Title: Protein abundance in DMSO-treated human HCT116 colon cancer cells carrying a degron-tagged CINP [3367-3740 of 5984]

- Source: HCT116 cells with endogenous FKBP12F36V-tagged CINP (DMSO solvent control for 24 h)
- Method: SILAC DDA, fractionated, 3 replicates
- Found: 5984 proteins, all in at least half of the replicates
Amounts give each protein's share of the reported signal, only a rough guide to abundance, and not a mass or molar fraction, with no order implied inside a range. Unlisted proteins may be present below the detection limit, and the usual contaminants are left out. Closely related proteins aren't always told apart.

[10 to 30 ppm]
symbol	protein_id
AAR2	Q9Y312
ABCB7	O75027
ABLIM1	J3QSX6
ABRAXAS2	Q15018
ACADS	P16219
ACBD5	Q5T8D3
ACTC1/ACTG2/ACTA2/…	P68032
ADI1	Q9BV57
AFG2A	Q8NB90
AGAP1	Q9UPQ3
AGTRAP	Q6RW13
AIFM2	Q9BRQ8
AK6	Q9Y3D8
AKT1	P31749
ALDH16A1	Q8IZ83
ALDH5A1	P51649
ALG13	Q9NP73
ALG2	Q9H553
ALPG	P10696
ANAPC1	Q9H1A4
ANKFY1	Q9P2R3
ANKRD28	O15084
ANKS1A	Q92625
APOO	Q9BUR5
APP	P05067
APPL1	Q9UKG1
ARFGEF2	Q9Y6D5
ARHGAP12	Q8IWW6
ARHGAP18	Q8N392
ARHGEF2	Q92974
ARIH2	O95376
ARL1	P40616
ARPC5	O15511
ARPC5L	Q9BPX5
ATAD2	Q6PL18
ATE1	O95260
ATP2C1	P98194
ATP5MJ	P56378
BAG5	Q9UL15
BCL10	O95999
BPGM	P07738
BRCC3	P46736
BRD1	O95696
C2orf49	Q9BVC5
C3orf38	Q5JPI3
CA13	Q8N1Q1
CAMSAP2	Q08AD1
CARMIL2	Q6F5E8
CARS2	Q9HA77
CASP7	P55210
CBLL1	Q75N03
CCDC134	Q9H6E4
CCNDBP1	O95273
CD276	Q5ZPR3
CDC42BPG	Q6DT37
CDCA8	Q53HL2
CEBPB	P17676
CEP170B	Q9Y4F5
CEP250	Q9BV73
CETN2	P41208
CFL2	Q9Y281
CGN	Q9P2M7
CHD1L	Q86WJ1
CHD2	O14647
CHKB	Q9Y259
CHMP7	Q8WUX9
CHUK	O15111
CIAO2A	Q9H5X1
CKAP2	Q8WWK9
CMC1	Q7Z7K0
CMTR1	Q8N1G2
CNOT7	Q9UIV1
COL6A1	P12109
COX20	Q5RI15
CRACD	Q6ZU35
CREB1	P16220
CRELD2	Q6UXH1
CRYM	Q14894
CSPG4	Q6UVK1
CTDSPL2	Q05D32
CTTNBP2NL	Q9P2B4
CUL4A	Q13619
CWC22	Q9HCG8
CWC27	Q6UX04
CXADR	P78310
CYBA	P13498
DDHD1	Q8NEL9
DDX50	Q9BQ39
DDX55	Q8NHQ9
DERL1	Q9BUN8
DHRS4	Q9BTZ2
DHX33	Q9H6R0
DIDO1	Q9BTC0
DIP2B	Q9P265
DNAJB14	Q8TBM8
DNAJC17	Q9NVM6
DPCD	Q9BVM2
DPH2	Q9BQC3
DTD1	Q8TEA8
DUSP12	Q9UNI6
DYNLT1	P63172
EFNB1	P98172
EHHADH	Q08426
EHMT1	Q9H9B1
ELP4	Q96EB1
EMC7	Q9NPA0
ENPP4	Q9Y6X5
EPB41	P11171
EPN1	Q9Y6I3
ERAP1	Q9NZ08
ERBIN	Q96RT1
ERF	P50548
ERRFI1	Q9UJM3
EXOC6B	Q9Y2D4
EXOSC1	Q9Y3B2
EXOSC9	Q06265
FADD	Q13158
FAH	P16930
FAM118B	Q9BPY3
FAM169A	Q9Y6X4
FAM91A1	Q658Y4
FASTKD5	Q7L8L6
FHIP2A	Q5W0V3
FHOD1	Q9Y613
FKBP15	Q5T1M5
FMR1	Q06787
FOSL1	P15407
FOXRED1	Q96CU9
GAN	Q9H2C0
GATD1	Q8NB37
GCA	P28676
GCAT	O75600
GCDH	Q92947
GCFC2	P16383
GDE1	Q9NZC3
GDPD1	Q8N9F7
GEMIN7	Q9H840
GGPS1	O95749
GINS3	Q9BRX5
GLMN	Q92990
GLTP	Q9NZD2
GLUL	P15104
GLYR1	Q49A26
GM2A	P17900
GNAI1	P63096
GNPNAT1	Q96EK6
GOLM2	Q6P4E1
GOLT1B	Q9Y3E0
GON4L/YY1AP1	Q3T8J9
GOSR1	O95249
GOSR2	O14653
GPN1	Q9HCN4
GPSM1	Q86YR5
GRN	P28799
GRPEL2	Q8TAA5
GSTT2B/GSTT2	P0CG30
GTF2H2C/GTF2H2	Q6P1K8
GTPBP1	O00178
GUK1	Q16774
GYS1	P13807
HGFAC	Q04756
IBA57	Q5T440
IFITM3	Q01628
IFT27	Q9BW83
INCENP	Q9NQS7
INTS7	Q9NVH2
INTS8	Q75QN2
IPO11	Q9UI26
IPO8	O15397
ITPK1	Q13572
JUND	P17535
KANSL2	Q9H9L4
KIAA1143	Q96AT1
KIAA2013	Q8IYS2
KLF5	Q13887
LAMB2	P55268
LAMB3	Q13751
LDLRAP1	Q5SW96
LGALSL	Q3ZCW2
LRRC40	Q9H9A6
LRRC57	Q8N9N7
LYRM4	Q9HD34
MAEA	Q7L5Y9
MAGT1	Q9H0U3
MAK16	Q9BXY0
MAN1A2	O60476
MAP2K3	P46734
MAP4K4	O95819
MAPRE3	Q9UPY8
MCRIP1	C9JLW8
MECR	Q9BV79
MED1	Q15648
MED18	Q9BUE0
MED27	Q6P2C8
MED8	Q96G25
METTL16	Q86W50
MKLN1	Q9UL63
MON2	Q7Z3U7
MPDU1	O75352
MPG	P29372
MPHOSPH6	Q99547
MPZL1	O95297
MRPL18	Q9H0U6
MRPL20	Q9BYC9
MRPS10	P82664
MRPS33	Q9Y291
MT-ATP8	P03928
MTFMT	Q96DP5
MTIF3	Q9H2K0
MTO1	Q9Y2Z2
MYADM	Q96S97
MYO5A	Q9Y4I1
MYO9B	Q13459
NAA30	Q147X3
NBEAL2	Q6ZNJ1
NCBP2	P52298
NDUFB3	O43676
NFXL1	Q6ZNB6
NFYB	P25208
NFYC	Q13952
NIPBL	Q6KC79
NPC1	O15118
NQO2	P16083
NRBP1	Q9UHY1
NSD1	Q96L73
NSUN4	Q96CB9
NUCKS1	Q9H1E3
NUDT15	Q9NV35
NUDT9	Q9BW91
OBSCN	Q5VST9
PANK4	Q9NVE7
PAXBP1	Q9Y5B6
PCCA	P05165
PCCB	P05166
PDF	Q9HBH1
PDLIM2	Q96JY6
PDZD8	Q8NEN9
PHF23	Q9BUL5
PHF3	Q92576
PHKA1	P46020
PHRF1	Q9P1Y6
PIK3AP1	Q6ZUJ8
PIK3R4	Q99570
PIN4	Q9Y237
PLBD2	Q8NHP8
PLCG2	P16885
PMVK	Q15126
POLR2I	P36954
POLR3A	O14802
POLR3D	P05423
POMK	Q9H5K3
POP7	O75817
PPHLN1	Q8NEY8
PPP1R21	Q6ZMI0
PPP2CA	P67775
PRAG1	Q86YV5
PRC1	O43663
PRKCD	Q05655
PROCR	Q9UNN8
PRXL2A	Q9BRX8
PSMG3	Q9BT73
PUDP	Q08623
PUM2	Q8TB72
PVR	P15151
QRSL1	Q9H0R6
QSOX2	Q6ZRP7
RAB13	P51153
RAB3B	P20337
RAB5B	P61020
RABEP2	Q9H5N1
RAMAC/RAMACL	Q9BTL3
RANGRF	Q9HD47
RDH10	Q8IZV5
RER1	O15258
RHOT2	Q8IXI1
RNASET2	O00584
RNF2	Q99496
RP2	O75695
RPP38	P78345
RPS6KA3	P51812
RRP36	Q96EU6
RRP8	O43159
RTCA	O00442
RTF2	Q9BY42
SAP130	Q9H0E3
SBNO1	A3KN83
SCAF11	Q99590
SCOC	Q9UIL1
SEL1L	Q9UBV2
SIPA1	Q96FS4
SLC25A32	Q9H2D1
SLC27A4	Q6P1M0
SLC35A3	Q9Y2D2
SLC35E1	Q96K37
SLC44A2	Q8IWA5
SLC7A1	P30825
SLK	Q9H2G2
SMAD4	Q13485
SMARCA1	P28370
SMN1	Q16637
SNF8	Q96H20
SNIP1	Q8TAD8
SNX18	Q96RF0
SNX8	Q9Y5X2
SORBS3	O60504
SPATS2L	Q9NUQ6
SPCS3	P61009
SPINT1	O43278
SPINT2	O43291
SPPL2A	Q8TCT8
SRP19	P09132
SSH3	Q8TE77
STARD3NL	O95772
STK26	Q9P289
STX17	P56962
SULT1A1/SULT1A2	P50225
SURF4	O15260
SUSD2	Q9UGT4
TACC3	Q9Y6A5
TAF10	Q12962
TAF6	P49848
TAOK1	Q7L7X3
TBC1D2	Q9BYX2
TBC1D4	O60343
TBCC	Q15814
TFCP2	Q12800
THNSL1	Q8IYQ7
THOC1	Q96FV9
THYN1	Q9P016
TIMM21	Q9BVV7
TJP2	Q9UDY2
TLE3	Q04726
TLK2	Q86UE8
TMCO1	Q9UM00
TMED1	Q13445
TMEM126A	Q9H061
TMF1	P82094
TMSB15B/TMSB15A	P0CG35
TRADD	Q15628
TRIAP1	O43715
TRIB1	Q96RU8
TRIM21	P19474
TRIM26	Q12899
TRMT6	Q9UJA5
TRMT61A	Q96FX7
TSC22D4	Q9Y3Q8
TSEN34	Q9BSV6
TSPAN14	Q8NG11
TTI1	O43156
TTI2	Q6NXR4
UBE2C	O00762
UBQLN2	Q9UHD9
UHRF2	Q96PU4
UNC119B	A6NIH7
VAC14	Q08AM6
VAMP7	P51809
VARS2	Q5ST30
VPS25	Q9BRG1
VPS33B	Q9H267
VTI1A	Q96AJ9
WASHC2A	Q641Q2
WBP4	O75554
WDR11	Q9BZH6
WDR89	Q96FK6
WNK2	Q9Y3S1
XPOT	O43592
YTHDC2	Q9H6S0
ZMYM4	Q5VZL5
ZMYND8	Q9ULU4
ZNF143	P52747
ZNF280C	Q8ND82
ZNF428	Q96B54
ZNF66	Q6ZN08
ZNHIT2	Q9UHR6